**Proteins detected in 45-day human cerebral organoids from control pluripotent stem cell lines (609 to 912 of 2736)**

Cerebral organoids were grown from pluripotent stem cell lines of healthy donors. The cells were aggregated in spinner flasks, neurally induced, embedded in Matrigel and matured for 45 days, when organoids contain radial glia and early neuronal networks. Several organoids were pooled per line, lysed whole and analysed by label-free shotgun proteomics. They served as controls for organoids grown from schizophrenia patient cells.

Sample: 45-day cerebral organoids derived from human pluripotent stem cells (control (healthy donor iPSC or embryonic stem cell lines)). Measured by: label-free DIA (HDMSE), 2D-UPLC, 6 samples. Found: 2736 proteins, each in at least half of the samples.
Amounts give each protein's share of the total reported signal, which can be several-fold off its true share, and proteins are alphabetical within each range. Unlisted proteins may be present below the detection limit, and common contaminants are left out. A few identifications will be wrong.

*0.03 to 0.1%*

| Gene name | Name |
| --- | --- |
| ACAT1 | Acetyl-CoA acetyltransferase, mitochondrial |
| ACTN3 | Alpha-actinin-3 |
| ATP1B3 | Sodium/potassium-transporting ATPase subunit beta-3 |
| CLU | Clusterin |
| COL1A2 | Collagen alpha-2(I) chain |
| COTL1 | Coactosin-like protein |
| CPNE1 | Copine-1 |
| CTTN | Src substrate cortactin |
| DDX39B | Spliceosome RNA helicase DDX39B |
| DDX6 | Probable ATP-dependent RNA helicase DDX6 |
| DECR1 | 2,4-dienoyl-CoA reductase [(3E)-enoyl-CoA-producing], mitochondrial |
| DNAH3/FSCN2/RASAL1 | Dynein axonemal heavy chain 3 |
| DYNC1H1 | Cytoplasmic dynein 1 heavy chain 1 |
| DYNLL1 | Dynein light chain 1, cytoplasmic |
| ECH1 | Delta(3,5)-Delta(2,4)-dienoyl-CoA isomerase, mitochondrial |
| EEA1 | Early endosome antigen 1 |
| EEF1D | Elongation factor 1-delta |
| EIF3A | Eukaryotic translation initiation factor 3 subunit A |
| EIF3E | Eukaryotic translation initiation factor 3 subunit E |
| EIF3I | Eukaryotic translation initiation factor 3 subunit I |
| ELAVL4 | ELAV-like protein 4 |
| ERLIN1 | Erlin-1 |
| FDFT1 | Squalene synthase |
| FKBP8 | Peptidyl-prolyl cis-trans isomerase FKBP8 |
| GRHPR | Glyoxylate reductase/hydroxypyruvate reductase |
| GSR | Glutathione reductase, mitochondrial |
| H1-0 | Histone H1.0 |
| HADHB | Trifunctional enzyme subunit beta, mitochondrial |
| IQGAP1 | Ras GTPase-activating-like protein IQGAP1 |
| KIF5B | Kinesin-1 heavy chain |
| LAP3 | Cytosol aminopeptidase |
| LETM1 | Mitochondrial proton/calcium exchanger protein |
| LOXHD1 | Lipoxygenase homology domain-containing protein 1 |
| LTA4H | Leukotriene A-4 hydrolase |
| MTCL3 | Microtubule cross-linking factor 3 |
| NSF | Vesicle-fusing ATPase |
| PNN | Pinin |
| PRPS1/PRPS2/PRPS1L1 | Ribose-phosphate pyrophosphokinase 1 |
| RAB11A/RAB25 | Ras-related protein Rab-11A |
| RPL11 | Large ribosomal subunit protein uL5 |
| RPS15A | Small ribosomal subunit protein uS8 |
| RPS16 | Small ribosomal subunit protein uS9 |
| SF3B4 | Splicing factor 3B subunit 4 |
| SLC25A24 | Mitochondrial adenyl nucleotide antiporter SLC25A24 |
| SNRPA | U1 small nuclear ribonucleoprotein A |
| SRSF10/SRSF12 | Serine/arginine-rich splicing factor 10 |
| STX12 | Syntaxin-12 |
| STX7 | Syntaxin-7 |
| TBCB | Tubulin-folding cofactor B |
| TENM3 | Teneurin-3 |
| TLN1 | Talin-1 |
| TOLLIP | Toll-interacting protein |
| TOP1 | DNA topoisomerase 1 |
| UBE2N | Ubiquitin-conjugating enzyme E2 N |
| UQCRB | Cytochrome b-c1 complex subunit 7 |
| WNK3 | Serine/threonine-protein kinase WNK3 |

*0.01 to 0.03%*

| Gene name | Description |
| --- | --- |
| AARS1 | Alanine--tRNA ligase, cytoplasmic |
| ABCA13 | ATP-binding cassette sub-family A member 13 |
| ABHD10 | Palmitoyl-protein thioesterase ABHD10, mitochondrial |
| ABLIM1 | Actin-binding LIM protein 1 |
| ACADM | Medium-chain specific acyl-CoA dehydrogenase, mitochondrial |
| ACADVL | Very long-chain specific acyl-CoA dehydrogenase, mitochondrial |
| ACIN1 | Apoptotic chromatin condensation inducer in the nucleus |
| ACOT13 | Acyl-coenzyme A thioesterase 13 |
| ACOT7 | Cytosolic acyl coenzyme A thioester hydrolase |
| ACTN1 | Alpha-actinin-1 |
| ACTN2 | Alpha-actinin-2 |
| ADAR | Double-stranded RNA-specific adenosine deaminase |
| ADK | Adenosine kinase |
| ADSS2 | Adenylosuccinate synthetase isozyme 2 |
| AGK | Acylglycerol kinase, mitochondrial |
| AHCTF1 | Protein ELYS |
| AIMP1 | Aminoacyl tRNA synthase complex-interacting multifunctional protein 1 |
| AK3 | GTP:AMP phosphotransferase AK3, mitochondrial |
| AKAP12 | A-kinase anchor protein 12 |
| AKAP13 | A-kinase anchor protein 13 |
| AKR1B1 | Aldo-keto reductase family 1 member B1 |
| ALDH3A2 | Aldehyde dehydrogenase family 3 member A2 |
| ANXA4 | Annexin A4 |
| AP2B1 | AP-2 complex subunit beta |
| APEX1 | DNA repair nuclease/redox regulator APEX1 |
| APMAP | Adipocyte plasma membrane-associated protein |
| ARHGDIA | Rho GDP-dissociation inhibitor 1 |
| ATG16L2 | Protein Atg16l2 |
| ATP1A2 | Sodium/potassium-transporting ATPase subunit alpha-2 |
| ATP2B1 | Plasma membrane calcium-transporting ATPase 1 |
| ATP6V1B2 | V-type proton ATPase subunit B, brain isoform |
| ATP6V1C1 | V-type proton ATPase subunit C 1 |
| ATP6V1E1/ATP6V1E2 | V-type proton ATPase subunit E 1 |
| BAG6 | Large proline-rich protein BAG6 |
| BAZ1B | Tyrosine-protein kinase BAZ1B |
| BCAP31 | B-cell receptor-associated protein 31 |
| BCL2L13 | Bcl-2-like protein 13 |
| BCLAF1 | Bcl-2-associated transcription factor 1 |
| BDP1 | Transcription factor TFIIIB component B'' homolog |
| BZW1 | eIF5-mimic protein 2 |
| CACYBP | Calcyclin-binding protein |
| CAT | Catalase |
| CBR1 | Carbonyl reductase [NADPH] 1 |
| CCAR2 | Cell cycle and apoptosis regulator protein 2 |
| CD200 | OX-2 membrane glycoprotein |
| CDC5L | Cell division cycle 5-like protein |
| CEP170B | Centrosomal protein of 170 kDa protein B |
| CFL2 | Cofilin-2 |
| CHID1 | Chitinase domain-containing protein 1 |
| CKAP5 | Cytoskeleton-associated protein 5 |
| CLIC4 | Chloride intracellular channel protein 4 |
| CNTFR | Ciliary neurotrophic factor receptor subunit alpha |
| CNTN1 | Contactin-1 |
| COL7A1 | Collagen alpha-1(VII) chain |
| CPAP | Centrosomal P4.1-associated protein |
| CPVL | Probable serine carboxypeptidase CPVL |
| CTBP1 | C-terminal-binding protein 1 |
| CYB5B | Cytochrome b5 type B |
| DBNL | Drebrin-like protein |
| DCTN2 | Dynactin subunit 2 |
| DDAH1 | N(G),N(G)-dimethylarginine dimethylaminohydrolase 1 |
| DDOST | Dolichyl-diphosphooligosaccharide--protein glycosyltransferase 48 kDa subunit |
| DLG2 | Disks large homolog 2 |
| DNAH17 | Dynein axonemal heavy chain 17 |
| DNAH5 | Dynein axonemal heavy chain 5 |
| DUSP3 | Dual specificity protein phosphatase 3 |
| DYNC1I2 | Cytoplasmic dynein 1 intermediate chain 2 |
| DYNC1LI1 | Cytoplasmic dynein 1 light intermediate chain 1 |
| EDIL3 | EGF-like repeat and discoidin I-like domain-containing protein 3 |
| EIF2S2 | Eukaryotic translation initiation factor 2 subunit 2 |
| ENAH | Protein enabled homolog |
| ERCC6L2 | DNA excision repair protein ERCC-6-like 2 |
| ERGIC1 | Endoplasmic reticulum-Golgi intermediate compartment protein 1 |
| ERO1A | ERO1-like protein alpha |
| EWSR1 | RNA-binding protein EWS |
| FABP7 | Fatty acid-binding protein, brain |
| FAM98B | Protein FAM98B |
| FEN1 | Flap endonuclease 1 |
| FLNA | Filamin-A |
| FN1 | Fibronectin |
| FUBP3 | Far upstream element-binding protein 3 |
| FUCA1 | Tissue alpha-L-fucosidase |
| GAA | Lysosomal alpha-glucosidase |
| GAMT | Guanidinoacetate N-methyltransferase |
| GARS1 | Glycine--tRNA ligase |
| GET3 | ATPase GET3 |
| GGT3P/GGT2P | Putative glutathione hydrolase 3 proenzyme |
| GLG1/TRPM5 | Golgi apparatus protein 1 |
| GLUL | Glutamine synthetase |
| GNAI3 | Guanine nucleotide-binding protein G(i) subunit alpha-3 |
| GNAO1 | Guanine nucleotide-binding protein G(o) subunit alpha |
| GNB1 | Guanine nucleotide-binding protein G(I)/G(S)/G(T) subunit beta-1 |
| GNB2 | Guanine nucleotide-binding protein G(I)/G(S)/G(T) subunit beta-2 |
| GNPDA1/GNPDA2 | Glucosamine-6-phosphate deaminase 1 |
| GPS1 | COP9 signalosome complex subunit 1 |
| GPSM1 | G-protein-signaling modulator 1 |
| GSTM3 | Glutathione S-transferase Mu 3 |
| H1-9P | Putative histone H1.9 |
| HARS1 | Histidine--tRNA ligase, cytoplasmic |
| HDGF | Hepatoma-derived growth factor |
| HMGA2 | High mobility group protein HMGI-C |
| HMGB1P1 | High mobility group protein B1-like 1 |
| HNRNPUL1 | Heterogeneous nuclear ribonucleoprotein U-like protein 1 |
| HOOK1 | Protein Hook homolog 1 |
| HSD17B12 | Very-long-chain 3-oxoacyl-CoA reductase |
| HSPA4L | Heat shock 70 kDa protein 4L |
| HSPBP1 | Hsp70-binding protein 1 |
| INPP5A | Inositol polyphosphate-5-phosphatase A |
| IST1 | IST1 homolog |
| ITGAV | Integrin alpha-V |
| JAM3 | Junctional adhesion molecule C |
| KASH5 | Protein KASH5 |
| KDM5B | Lysine-specific demethylase 5B |
| KIF13B | Kinesin-like protein KIF13B |
| KIF2A | Kinesin-like protein KIF2A |
| KIF5C | Kinesin heavy chain isoform 5C |
| KNL1 | Outer kinetochore KNL1 complex subunit KNL1 |
| KPNA1/KPNA6 | Importin subunit alpha-5 |
| KTN1 | Kinectin |
| LARP4 | La-related protein 4 |
| LIG3 | DNA ligase 3 |
| LIPA | Lysosomal acid lipase/cholesteryl ester hydrolase |
| LMAN1 | Protein ERGIC-53 |
| LMAN2 | Vesicular integral-membrane protein VIP36 |
| LONP1 | Lon protease homolog, mitochondrial |
| MAPK12 | Mitogen-activated protein kinase 12 |
| MCM4 | DNA replication licensing factor MCM4 |
| MCTS1 | Malignant T-cell-amplified sequence 1 |
| MRPS27 | Small ribosomal subunit protein mS27 |
| MTA1 | Metastasis-associated protein MTA1 |
| MTHFD1 | C-1-tetrahydrofolate synthase, cytoplasmic |
| MXRA5 | Matrix-remodeling-associated protein 5 |
| MYG1 | MYG1 exonuclease |
| MYH14 | Myosin-14 |
| MYH7B | Myosin-7B |
| MYL1 | Myosin light chain 1/3, skeletal muscle isoform |
| MYL12A/MYL12B/MYL9 | Myosin regulatory light chain 12A |
| NCAM1 | Neural cell adhesion molecule 1 |
| NCKAP5 | Nck-associated protein 5 |
| NCSTN | Nicastrin |
| NDUFB11 | NADH dehydrogenase [ubiquinone] 1 beta subcomplex subunit 11, mitochondrial |
| NME1 | Nucleoside diphosphate kinase A |
| NOP56 | Nucleolar protein 56 |
| NUP107 | Nuclear pore complex protein Nup107 |
| OPA1 | Dynamin-like GTPase OPA1, mitochondrial |
| PBRM1 | Protein polybromo-1 |
| PCNT | Pericentrin |
| PCYOX1 | Prenylcysteine oxidase 1 |
| PDCD6 | Programmed cell death protein 6 |
| PDCD6IP | Programmed cell death 6-interacting protein |
| PDHB | Pyruvate dehydrogenase E1 component subunit beta, mitochondrial |
| PFKM | ATP-dependent 6-phosphofructokinase, muscle type |
| PFN2 | Profilin-2 |
| PGM1 | Phosphoglucomutase-1 |
| PHPT1 | 14 kDa phosphohistidine phosphatase |
| PIK3C2A | Phosphatidylinositol 4-phosphate 3-kinase C2 domain-containing subunit alpha |
| PLXNB2 | Plexin-B2 |
| PPP1CC | Serine/threonine-protein phosphatase PP1-gamma catalytic subunit |
| PRPF19 | Pre-mRNA-processing factor 19 |
| PRPF4 | U4/U6 small nuclear ribonucleoprotein Prp4 |
| PRPH | Peripherin |
| PSMA3 | Proteasome subunit alpha type-3 |
| PSMB4 | Proteasome subunit beta type-4 |
| PSMB5 | Proteasome subunit beta type-5 |
| PSMC6 | 26S proteasome regulatory subunit 10B |
| PSMD2 | 26S proteasome non-ATPase regulatory subunit 2 |
| PSMD6 | 26S proteasome non-ATPase regulatory subunit 6 |
| PSMD7 | 26S proteasome non-ATPase regulatory subunit 7 |
| PYGL | Glycogen phosphorylase, liver form |
| RAC1 | Ras-related C3 botulinum toxin substrate 1 |
| RACK1 | Small ribosomal subunit protein RACK1 |
| RAE1 | mRNA export factor RAE1 |
| RAP1B/RAP1BL | Ras-related protein Rap-1b |
| RBBP7 | Histone-binding protein RBBP7 |
| RBM12 | RNA-binding protein 12 |
| RBM14 | RNA-binding protein 14 |
| RBM25 | RNA-binding protein 25 |
| RPAP3 | RNA polymerase II-associated protein 3 |
| RPL14 | Large ribosomal subunit protein eL14 |
| RPL17 | Large ribosomal subunit protein uL22 |
| RPL19 | Large ribosomal subunit protein eL19 |
| RPL23 | Large ribosomal subunit protein uL14 |
| RPL23A | Large ribosomal subunit protein uL23 |
| RPL3 | Large ribosomal subunit protein uL3 |
| RPL30 | Large ribosomal subunit protein eL30 |
| RPL38 | Large ribosomal subunit protein eL38 |
| RPL6 | Large ribosomal subunit protein eL6 |
| RPL7 | Large ribosomal subunit protein uL30 |
| RPRD1A/OR4K3 | Regulation of nuclear pre-mRNA domain-containing protein 1A |
| RPS11 | Small ribosomal subunit protein uS17 |
| RPS14 | Small ribosomal subunit protein uS11 |
| RPS19 | Small ribosomal subunit protein eS19 |
| RPS2 | Small ribosomal subunit protein uS5 |
| RPS6 | Small ribosomal subunit protein eS6 |
| RYR1 | Ryanodine receptor 1 |
| SAFB2 | Scaffold attachment factor B2 |
| SCAMP1 | Secretory carrier-associated membrane protein 1 |
| SDHA | Succinate dehydrogenase [ubiquinone] flavoprotein subunit, mitochondrial |
| SEPHS1 | Selenide, water dikinase 1 |
| SFRP1 | Secreted frizzled-related protein 1 |
| SH3GL1 | Endophilin-A2 |
| SMARCD1 | SWI/SNF-related matrix-associated actin-dependent regulator of chromatin subfamily D member 1 |
| SMC1A | Structural maintenance of chromosomes protein 1A |
| SMC4 | Structural maintenance of chromosomes protein 4 |
| SND1 | Staphylococcal nuclease domain-containing protein 1 |
| SNRPB2 | U2 small nuclear ribonucleoprotein B'' |
| SNX1 | Sorting nexin-1 |
| SPTA1 | Spectrin alpha chain, erythrocytic 1 |
| SRM | Spermidine synthase |
| SRP68 | Signal recognition particle subunit SRP68 |
| SRSF4 | Serine/arginine-rich splicing factor 4 |
| SRSF6 | Serine/arginine-rich splicing factor 6 |
| SRSF8 | Serine/arginine-rich splicing factor 8 |
| STXBP1 | Syntaxin-binding protein 1 |
| SUB1 | Activated RNA polymerase II transcriptional coactivator p15 |
| SUCLG1 | Succinate--CoA ligase [ADP/GDP-forming] subunit alpha, mitochondrial |
| SVEP1 | Sushi, von Willebrand factor type A, EGF and pentraxin domain-containing protein 1 |
| SYNE2 | Nesprin-2 |
| TARDBP | TAR DNA-binding protein 43 |
| TBL1XR1 | F-box-like/WD repeat-containing protein TBL1XR1 |
| TCERG1 | Transcription elongation regulator 1 |
| TFAM | Transcription factor A, mitochondrial |
| TMED4 | Transmembrane emp24 domain-containing protein 4 |
| TMEM43 | Transmembrane protein 43 |
| TMOD3 | Tropomodulin-3 |
| TPM1 | Tropomyosin alpha-1 chain |
| TRIP11 | Thyroid receptor-interacting protein 11 |
| TRPM3 | Transient receptor potential cation channel subfamily M member 3 |
| TTC3 | E3 ubiquitin-protein ligase TTC3 |
| TUBB6 | Tubulin beta-6 chain |
| UBA2 | SUMO-activating enzyme subunit 2 |
| UBE2V2 | Ubiquitin-conjugating enzyme E2 variant 2 |
| UBQLN1 | Ubiquilin-1 |
| UBQLN2 | Ubiquilin-2 |
| UBXN7 | UBX domain-containing protein 7 |
| UQCRC1 | Cytochrome b-c1 complex subunit 1, mitochondrial |
| VAT1 | Synaptic vesicle membrane protein VAT-1 homolog |
| VAT1L | Synaptic vesicle membrane protein VAT-1 homolog-like |
| VBP1 | Prefoldin subunit 3 |
| VILL | Villin-like protein |
| VPS13D | Intermembrane lipid transfer protein VPS13D |
| VPS35 | Vacuolar protein sorting-associated protein 35 |
| VPS4A | Vacuolar protein sorting-associated protein 4A |
| WDFY3 | WD repeat and FYVE domain-containing protein 3 |
| WDR46 | WD repeat-containing protein 46 |
| WDR90 | WD repeat-containing protein 90 |
| ZC3H15 | Zinc finger CCCH domain-containing protein 15 |
| ZFR | Zinc finger RNA-binding protein |